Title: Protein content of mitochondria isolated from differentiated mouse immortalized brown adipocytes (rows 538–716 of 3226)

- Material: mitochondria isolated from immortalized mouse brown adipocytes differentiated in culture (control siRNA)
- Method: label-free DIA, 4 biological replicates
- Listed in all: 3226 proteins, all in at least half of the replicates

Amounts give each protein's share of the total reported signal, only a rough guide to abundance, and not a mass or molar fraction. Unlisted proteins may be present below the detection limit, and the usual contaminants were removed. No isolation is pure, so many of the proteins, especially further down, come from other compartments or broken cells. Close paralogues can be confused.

- Ifitm3 Interferon-induced transmembrane protein 3 [Q9CQW9]	320 ppm, annotated in: cell membrane and late endosome membrane
- Rab11b Ras-related protein Rab-11B [P46638]	310 ppm, annotated in: recycling endosome membrane and cytoplasmic vesicle
- Epb41l2 Band 4.1-like protein 2 [O70318]	310 ppm, annotated in: cytoplasm and cytoskeleton
- Ndufb2 NADH dehydrogenase [ubiquinone] 1 beta subcomplex subunit 2, mitochondrial [Q9CPU2]	310 ppm, annotated in: mitochondrion
- Kgd4 Alpha-ketoglutarate dehydrogenase component 4 [Q9CQX8]	310 ppm, annotated in: mitochondrion
- Mrpl14 Large ribosomal subunit protein uL14m [Q9D1I6]	310 ppm, annotated in: mitochondrion
- Tomm40 Mitochondrial import receptor subunit TOM40 homolog [Q9QYA2]	310 ppm, annotated in: mitochondrion
- Bcs1l Mitochondrial chaperone BCS1 [Q9CZP5]	310 ppm, annotated in: mitochondrion
- Ecsit Evolutionarily conserved signaling intermediate in Toll pathway, mitochondrial [Q9QZH6]	310 ppm, annotated in: cytoplasm and nucleus
- Myh9 Myosin-9 [Q8VDD5]	310 ppm, annotated in: cytoplasm and cytoskeleton
- Abhd11 sn-1-specific diacylglycerol lipase ABHD11 [Q8K4F5]	310 ppm, annotated in: mitochondrion
- Nfs1 Cysteine desulfurase [Q9Z1J3]	310 ppm, annotated in: mitochondrion
- Ebp 3-beta-hydroxysteroid-Delta(8),Delta(7)-isomerase [P70245]	310 ppm, annotated in: endoplasmic reticulum and nucleus
- Oxa1l Mitochondrial inner membrane protein OXA1L [Q8BGA9]	310 ppm, annotated in: mitochondrion
- Tubb5 Tubulin beta-5 chain [P99024]	310 ppm, annotated in: cytoplasm and cytoskeleton
- Cct6a T-complex protein 1 subunit zeta [P80317]	310 ppm, annotated in: cytoplasm
- Tars2 Threonine--tRNA ligase, mitochondrial [Q3UQ84]	310 ppm, annotated in: mitochondrion
- Ptgr3 Prostaglandin reductase-3 [Q8BGC4]	310 ppm, annotated in: peroxisome
- Rhoa Transforming protein RhoA [Q9QUI0]	310 ppm, annotated in: cell membrane and cytoplasm
- Pabpc4 Polyadenylate-binding protein [Q6PHQ9]	310 ppm
- Mrpl4 Large ribosomal subunit protein uL4m [Q9DCU6]	310 ppm, annotated in: mitochondrion
- Mrps22 Small ribosomal subunit protein mS22 [Q9CXW2]	310 ppm, annotated in: mitochondrion
- Sacm1l Phosphatidylinositol-3-phosphatase SAC1 [Q9EP69]	300 ppm, annotated in: endoplasmic reticulum and Golgi
- Rab6a Ras-related protein Rab-6A [P35279]	300 ppm, annotated in: Golgi and cytoplasmic vesicle
- Mrps5 Small ribosomal subunit protein uS5m [Q99N87]	300 ppm, annotated in: mitochondrion
- Steap4 Metalloreductase STEAP4 [Q923B6]	300 ppm, annotated in: cell membrane and Golgi
- Timm17b Mitochondrial import inner membrane translocase subunit Tim17-B [Q9Z0V7]	300 ppm, annotated in: mitochondrion
- Slc25a19 Mitochondrial thiamine pyrophosphate carrier [Q9DAM5]	300 ppm, annotated in: mitochondrion
- Lgals1 Galectin-1 [P16045]	300 ppm, annotated in: secreted and extracellular space
- Bphl Serine hydrolase BPHL [Q8R164]	300 ppm, annotated in: mitochondrion
- Dtymk Thymidylate kinase [P97930]	300 ppm
- Sec61b Protein transport protein Sec61 subunit beta [Q9CQS8]	300 ppm, annotated in: endoplasmic reticulum
- Septin11 Septin-11 [Q8C1B7]	300 ppm, annotated in: cytoplasm and cytoskeleton
- Abcb7 Iron-sulfur clusters transporter ABCB7, mitochondrial [Q61102]	300 ppm, annotated in: mitochondrion
- Hnrnpa3 Heterogeneous nuclear ribonucleoprotein A3 [Q8BG05]	300 ppm, annotated in: nucleus
- Tubb6 Tubulin beta-6 chain [Q922F4]	300 ppm, annotated in: cytoplasm and cytoskeleton
- Timm23 Mitochondrial import inner membrane translocase subunit Tim23 [Q9WTQ8]	300 ppm, annotated in: mitochondrion
- Lmnb1 Lamin-B1 [P14733]	300 ppm, annotated in: nucleus
- Lrpap1 Alpha-2-macroglobulin receptor-associated protein [P55302]	290 ppm, annotated in: rough endoplasmic reticulum lumen and endoplasmic reticulum
- Galnt2 Polypeptide N-acetylgalactosaminyltransferase 2 [Q6PB93]	290 ppm, annotated in: Golgi and secreted
- F11r Junctional adhesion molecule A [O88792]	290 ppm, annotated in: cell junction and tight junction
- Atp1b3 Sodium/potassium-transporting ATPase subunit beta-3 [P97370]	290 ppm, annotated in: apical cell membrane and basolateral cell membrane
- Parl Presenilin-associated rhomboid-like protein, mitochondrial [Q5XJY4]	290 ppm, annotated in: mitochondrion and nucleus
- Lipe Hormone-sensitive lipase [P54310]	290 ppm, annotated in: cell membrane and membrane
- Pdk2 [Pyruvate dehydrogenase (acetyl-transferring)] kinase isozyme 2, mitochondrial [Q9JK42]	290 ppm, annotated in: mitochondrion
- Cyb5r1 NADH-cytochrome b5 reductase 1 [Q9DB73]	290 ppm, annotated in: membrane
- Surf1 Surfeit locus protein 1 [P09925]	290 ppm, annotated in: mitochondrion
- Fundc2 FUN14 domain-containing protein 2 [Q9D6K8]	290 ppm, annotated in: mitochondrion and nucleus
- Csnk2b Casein kinase II subunit beta [P67871]	290 ppm, annotated in: nucleus
- Ndufab1 Acyl carrier protein, mitochondrial [Q9CR21]	290 ppm, annotated in: mitochondrion
- Npm1 Nucleophosmin [Q61937]	290 ppm, annotated in: nucleus and nucleolus
- Armc1 Armadillo repeat-containing protein 1 [Q9D7A8]	290 ppm, annotated in: cytoplasm and mitochondrion
- Mrpl21 Large ribosomal subunit protein bL21m [Q9D1N9]	290 ppm, annotated in: mitochondrion
- Ndufv2 NADH dehydrogenase [ubiquinone] flavoprotein 2, mitochondrial [Q9D6J6]	290 ppm, annotated in: mitochondrion
- Mtch1 Mitochondrial carrier homolog 1 [Q791T5]	290 ppm, annotated in: mitochondrion
- Atad1 Outer mitochondrial transmembrane helix translocase [Q9D5T0]	280 ppm, annotated in: mitochondrion and peroxisome
- Golga2 Golgin subfamily A member 2 [Q921M4]	280 ppm, annotated in: Golgi and endoplasmic reticulum
- Cox20 Cytochrome c oxidase assembly protein COX20, mitochondrial [Q9D7J4]	280 ppm, annotated in: mitochondrion
- Mthfd1l Monofunctional C1-tetrahydrofolate synthase, mitochondrial [Q3V3R1]	280 ppm, annotated in: mitochondrion
- Col15a1 Collagen alpha-1(XV) chain [O35206]	280 ppm, annotated in: secreted and extracellular space
- Rab1b Ras-related protein Rab-1B [Q9D1G1]	280 ppm, annotated in: cytoplasm and membrane
- Gadd45gip1 Large ribosomal subunit protein mL64 [Q9CR59]	280 ppm, annotated in: mitochondrion and nucleus
- Ssr4 Translocon-associated protein subunit delta [Q62186]	280 ppm, annotated in: endoplasmic reticulum
- Tmed2 Transmembrane emp24 domain-containing protein 2 [Q9R0Q3]	280 ppm, annotated in: cytoplasmic vesicle membrane and cytoplasmic vesicle
- Ywhae 14-3-3 protein epsilon [P62259]	280 ppm, annotated in: nucleus and cytoplasm
- Mrps18a Large ribosomal subunit protein mL66 [Q99N85]	280 ppm, annotated in: mitochondrion
- Adhfe1 Hydroxyacid-oxoacid transhydrogenase, mitochondrial [Q8R0N6]	280 ppm, annotated in: mitochondrion
- Septin9 Septin-9 [Q80UG5]	280 ppm, annotated in: cytoplasm and cytoskeleton
- Cbr1 Carbonyl reductase [NADPH] 1 [P48758]	280 ppm, annotated in: cytoplasm
- Ehd1 EH domain-containing protein 1 [Q9WVK4]	280 ppm, annotated in: recycling endosome membrane and early endosome membrane
- Mrps14 Small ribosomal subunit protein uS14m [Q9CR88]	280 ppm, annotated in: mitochondrion
- Ctsz Cathepsin Z [Q9WUU7]	280 ppm, annotated in: lysosome
- Higd1a HIG1 domain family member 1A, mitochondrial [Q9JLR9]	280 ppm, annotated in: mitochondrion
- Uqcc2 Ubiquinol-cytochrome c reductase complex assembly factor 2 [Q9CQY6]	280 ppm, annotated in: mitochondrion
- Dnajc11 DnaJ homolog subfamily C member 11 [Q5U458]	280 ppm, annotated in: mitochondrion
- Mrpl48 Large ribosomal subunit protein mL48 [Q8JZS9]	280 ppm, annotated in: mitochondrion
- Dap3 Small ribosomal subunit protein mS29 [Q9ER88]	280 ppm, annotated in: mitochondrion
- Sec61a1 Protein transport protein Sec61 subunit alpha isoform 1 [P61620]	270 ppm, annotated in: endoplasmic reticulum
- Mrpl43 Large ribosomal subunit protein mL43 [Q99N89]	270 ppm, annotated in: mitochondrion
- Cct8 T-complex protein 1 subunit theta [P42932]	270 ppm, annotated in: cytoplasm and cytoskeleton
- Plod3 Multifunctional procollagen lysine hydroxylase and glycosyltransferase LH3 [Q9R0E1]	270 ppm, annotated in: rough endoplasmic reticulum and endoplasmic reticulum
- Dgat1 Diacylglycerol O-acyltransferase 1 [Q9Z2A7]	270 ppm, annotated in: endoplasmic reticulum
- Bri3bp BRI3-binding protein [Q8BXV2]	270 ppm, annotated in: mitochondrion
- Coro1b Coronin-1B [Q9WUM3]	270 ppm, annotated in: cytoplasm and cytoskeleton
- Plgrkt Plasminogen receptor (KT) [Q9D3P8]	270 ppm, annotated in: cell membrane
- Itga5 Integrin alpha-5 [P11688]	270 ppm, annotated in: cell membrane and cell junction
- Rab18 Ras-related protein Rab-18 [P35293]	270 ppm, annotated in: endoplasmic reticulum and Golgi
- Mrps26 Small ribosomal subunit protein mS26 [Q80ZS3]	270 ppm, annotated in: mitochondrion
- Timmdc1 Complex I assembly factor TIMMDC1, mitochondrial [Q8BUY5]	260 ppm, annotated in: mitochondrion
- Rps21 Small ribosomal subunit protein eS21 [Q9CQR2]	260 ppm, annotated in: cytoplasm and cytosol
- Tapbp Tapasin [Q9R233]	260 ppm, annotated in: endoplasmic reticulum
- Mrpl24 Large ribosomal subunit protein uL24m [Q9CQ06]	260 ppm, annotated in: mitochondrion
- Tbrg4 FAST kinase domain-containing protein 4 [Q91YM4]	260 ppm, annotated in: mitochondrion
- Mrpl10 Large ribosomal subunit protein uL10m [Q3TBW2]	260 ppm, annotated in: mitochondrion
- Rps27l Small ribosomal subunit protein eS27-like [Q6ZWY3]	260 ppm
- Lactb2 Endoribonuclease LACTB2 [Q99KR3]	260 ppm, annotated in: mitochondrion
- Ybx1 Y-box-binding protein 1 [P62960]	260 ppm, annotated in: cytoplasm and nucleus
- Mrpl12 Large ribosomal subunit protein bL12m [Q9DB15]	260 ppm, annotated in: mitochondrion
- Hsd17b4 Peroxisomal multifunctional enzyme type 2 [P51660]	260 ppm, annotated in: peroxisome
- Fasn Fatty acid synthase [P19096]	260 ppm, annotated in: cytoplasm and melanosome
- Atp1a1 Sodium/potassium-transporting ATPase subunit alpha-1 [Q8VDN2]	260 ppm, annotated in: cell membrane and basolateral cell membrane
- Anxa5 Annexin A5 [P48036]	260 ppm
- Mrpl45 Large ribosomal subunit protein mL45 [Q9D0Q7]	260 ppm, annotated in: mitochondrion
- Atpaf2 ATP synthase mitochondrial F1 complex assembly factor 2 [Q91YY4]	260 ppm, annotated in: mitochondrion
- Cav2 Caveolin-2 [Q9WVC3]	260 ppm, annotated in: nucleus and cytoplasm
- Cbr4 3-oxoacyl-[acyl-carrier-protein] reductase [Q91VT4]	260 ppm, annotated in: mitochondrion
- Glul Glutamine synthetase [P15105]	260 ppm, annotated in: cytoplasm and cytosol
- Tsfm Elongation factor Ts, mitochondrial [Q9CZR8]	250 ppm, annotated in: mitochondrion
- Rps24 Small ribosomal subunit protein eS24 [P62849]	250 ppm, annotated in: cytoplasm and nucleus
- Kyat3 Kynurenine--oxoglutarate transaminase 3 [Q71RI9]	250 ppm
- Atl3 Atlastin-3 [Q91YH5]	250 ppm, annotated in: endoplasmic reticulum
- Ncbp2as2 Ncbp2 antisense 2 (head to head) [A0A0J9YTR2]	250 ppm
- Mme Neprilysin [Q61391]	250 ppm, annotated in: cell membrane
- Lpcat3 Lysophospholipid acyltransferase 5 [Q91V01]	250 ppm, annotated in: endoplasmic reticulum
- Derl1 Derlin-1 [Q99J56]	250 ppm, annotated in: endoplasmic reticulum
- Slc7a5 Large neutral amino acids transporter small subunit 1 [Q9Z127]	250 ppm, annotated in: apical cell membrane and cell membrane
- Eef1b Elongation factor 1-beta [O70251]	250 ppm
- Hyou1 Hypoxia up-regulated protein 1 [Q9JKR6]	250 ppm, annotated in: endoplasmic reticulum
- Eef1d Elongation factor 1-delta [P57776]	250 ppm, annotated in: nucleus
- Lmf2 Lipase maturation factor 2 [Q8C3X8]	250 ppm, annotated in: endoplasmic reticulum
- Abcb8 Mitochondrial potassium channel ATP-binding subunit [Q9CXJ4]	250 ppm, annotated in: mitochondrion
- Pgk1 Phosphoglycerate kinase 1 [P09411]	250 ppm, annotated in: cytoplasm and cytosol
- Tmx2 Thioredoxin-related transmembrane protein 2 [Q9D710]	250 ppm, annotated in: endoplasmic reticulum and mitochondrion
- Ak4 Adenylate kinase 4, mitochondrial [Q9WUR9]	250 ppm, annotated in: mitochondrion
- Ndufb9 NADH dehydrogenase [ubiquinone] 1 beta subcomplex subunit 9 [Q9CQJ8]	240 ppm, annotated in: mitochondrion
- Plin4 Perilipin-4 [O88492]	240 ppm, annotated in: cell membrane and cytoplasm
- Pitrm1 Presequence protease, mitochondrial [Q8K411]	240 ppm, annotated in: mitochondrion
- Cltc Clathrin heavy chain 1 [Q68FD5]	240 ppm, annotated in: cytoplasmic vesicle membrane and membrane
- Slc1a5 Neutral amino acid transporter B(0) [P51912]	240 ppm, annotated in: cell membrane and melanosome
- Fam136a Protein FAM136A [Q9CR98]	240 ppm
- Mrps17 Small ribosomal subunit protein uS17m [Q9CQE3]	240 ppm, annotated in: mitochondrion
- Slc25a51 Mitochondrial nicotinamide adenine dinucleotide transporter SLC25A51 [Q5HZI9]	240 ppm, annotated in: mitochondrion
- Cpt1b Carnitine O-palmitoyltransferase 1, muscle isoform [Q924X2]	240 ppm, annotated in: mitochondrion
- Comt Catechol O-methyltransferase [O88587]	240 ppm, annotated in: cytoplasm and cell membrane
- Timm10 Mitochondrial import inner membrane translocase subunit Tim10 [P62073]	240 ppm, annotated in: mitochondrion
- Tfb1m Dimethyladenosine transferase 1, mitochondrial [Q8JZM0]	240 ppm, annotated in: mitochondrion
- Sparc SPARC [P07214]	240 ppm, annotated in: secreted and extracellular space
- Magt1 Dolichyl-diphosphooligosaccharide--protein glycosyltransferase subunit MAGT1 [Q9CQY5]	240 ppm, annotated in: cell membrane and endoplasmic reticulum
- Plod1 Procollagen-lysine,2-oxoglutarate 5-dioxygenase 1 [Q9R0E2]	240 ppm, annotated in: rough endoplasmic reticulum membrane
- Mrps9 Small ribosomal subunit protein uS9m [Q9D7N3]	240 ppm, annotated in: mitochondrion
- Syncrip Heterogeneous nuclear ribonucleoprotein Q [Q7TMK9]	240 ppm, annotated in: nucleus and nucleoplasm
- Pfkl ATP-dependent 6-phosphofructokinase, liver type [P12382]	240 ppm, annotated in: cytoplasm
- Mcur1 Mitochondrial calcium uniporter regulator 1 [Q9CXD6]	240 ppm, annotated in: mitochondrion
- Acad12 Acyl-Coenzyme A dehydrogenase family, member 12 [D3Z7X0]	240 ppm
- Ap2m1 AP-2 complex subunit mu [P84091]	240 ppm, annotated in: cell membrane and membrane
- Erp44 Endoplasmic reticulum resident protein 44 [Q9D1Q6]	240 ppm, annotated in: endoplasmic reticulum
- Cspg4 Chondroitin sulfate proteoglycan 4 [Q8VHY0]	240 ppm, annotated in: cell membrane and apical cell membrane
- Tpi1 Triosephosphate isomerase [P17751]	240 ppm, annotated in: cytoplasm
- Ca5b Carbonic anhydrase 5B, mitochondrial [Q9QZA0]	240 ppm, annotated in: mitochondrion
- Yars2 Tyrosine--tRNA ligase, mitochondrial [Q8BYL4]	240 ppm, annotated in: mitochondrion
- Rmnd1 Required for meiotic nuclear division protein 1 homolog [Q8CI78]	230 ppm, annotated in: mitochondrion
- Rmdn1 Regulator of microtubule dynamics protein 1 [Q9DCV4]	230 ppm, annotated in: cytoplasm and cytoskeleton
- Erlin2 Erlin-2 [Q8BFZ9]	230 ppm, annotated in: endoplasmic reticulum
- Itga6 Integrin alpha-6 [Q61739]	230 ppm, annotated in: cell membrane
- Cct7 T-complex protein 1 subunit eta [P80313]	230 ppm, annotated in: cytoplasm
- Rbm3 RNA-binding protein 3 [O89086]	230 ppm, annotated in: nucleus and cytoplasm
- Cct5 T-complex protein 1 subunit epsilon [P80316]	230 ppm, annotated in: cytoplasm and cytoskeleton
- Manba Beta-mannosidase [Q8K2I4]	230 ppm, annotated in: lysosome
- Atp5pf ATP synthase peripheral stalk subunit F6, mitochondrial [P97450]	230 ppm, annotated in: mitochondrion
- Anp32b Acidic leucine-rich nuclear phosphoprotein 32 family member B [Q9EST5]	230 ppm, annotated in: nucleus
- Mlec Malectin [Q6ZQI3]	230 ppm, annotated in: endoplasmic reticulum
- Slc25a16 Solute carrier family 25 member 16 [Q8C0K5]	230 ppm, annotated in: mitochondrion
- Bckdhb 2-oxoisovalerate dehydrogenase subunit beta, mitochondrial [Q6P3A8]	230 ppm, annotated in: mitochondrion
- Mmaa Methylmalonic aciduria type A homolog, mitochondrial [Q8C7H1]	230 ppm, annotated in: mitochondrion and cytoplasm
- Ndufaf2 NADH dehydrogenase [ubiquinone] 1 alpha subcomplex assembly factor 2 [Q59J78]	230 ppm, annotated in: mitochondrion
- Grsf1 G-rich sequence factor 1 [Q8C5Q4]	230 ppm, annotated in: mitochondrion
- Iscu Iron-sulfur cluster assembly enzyme ISCU [Q9D7P6]	230 ppm, annotated in: mitochondrion
- Suox Sulfite oxidase, mitochondrial [Q8R086]	230 ppm, annotated in: mitochondrion
- Mrrf Ribosome-recycling factor, mitochondrial [Q9D6S7]	230 ppm, annotated in: mitochondrion
- Hnrnpm Heterogeneous nuclear ribonucleoprotein M [Q9D0E1]	230 ppm, annotated in: nucleus
- Erp29 Endoplasmic reticulum resident protein 29 [P57759]	230 ppm, annotated in: endoplasmic reticulum and melanosome
- Cluh Clustered mitochondria protein homolog [Q5SW19]	230 ppm, annotated in: cytoplasm and cytoplasmic granule
- Dhrs7b Dehydrogenase/reductase SDR family member 7B [Q99J47]	230 ppm, annotated in: endoplasmic reticulum
- Nsdhl Sterol-4-alpha-carboxylate 3-dehydrogenase, decarboxylating [Q9R1J0]	230 ppm, annotated in: endoplasmic reticulum and lipid droplet
- Pkn2 Serine/threonine-protein kinase N2 [Q8BWW9]	230 ppm, annotated in: cytoplasm and nucleus
- Mrps21 Small ribosomal subunit protein bS21m [P58059]	230 ppm, annotated in: mitochondrion
- Emc1 ER membrane protein complex subunit 1 [Q8C7X2]	230 ppm, annotated in: endoplasmic reticulum
- Rsu1 Ras suppressor protein 1 [Q01730]	230 ppm
- Mrpl27 Large ribosomal subunit protein bL27m [Q99N92]	230 ppm, annotated in: mitochondrion